# Staphylococcus aureus Small ribosomal subunit protein uS15 (rpsO)

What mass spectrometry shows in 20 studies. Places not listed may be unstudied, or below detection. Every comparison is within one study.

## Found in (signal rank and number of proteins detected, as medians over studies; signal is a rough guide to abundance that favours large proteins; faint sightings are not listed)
- cultured cells: no. 200 of 1300 (18 studies, middle half 75 to 450)

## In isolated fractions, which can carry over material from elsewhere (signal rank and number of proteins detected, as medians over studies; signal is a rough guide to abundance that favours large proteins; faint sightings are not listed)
- cultured cells, cell surface: no. 75 of 750 (1 study)
- cultured cells, cytoplasm: no. 210 of 730 (1 study)

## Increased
- nanopillar surface NW-850-5 vs smooth titanium control surface — Staphylococcus aureus Newman cells recovered from titanium discs after 24 h — 2.8x (n=3)
- ciprofloxacin-resistant vs ciprofloxacin-sensitive strain, both in TSB medium — ciprofloxacin-resistant Staphylococcus aureus (strain NCTC 8325 background) vs ciprofloxacin-sensitive Staphylococcus aureus (strain NCTC 8325 background) — 1.7x (n=3)

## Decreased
- cefazolin (16 µg/mL) vs untreated — Staphylococcus aureus USA300 JE2 cultures in BHI broth — 1.9x (n=3)
- growth in milk vs growth on BHI — Staphylococcus aureus JE2 (MRSA) cultures grown on agar — 6.8x (n=5)
- growth in milk vs growth on bovine serum — Staphylococcus aureus JE2 (MRSA) cultures grown on agar — 6.2x (n=5)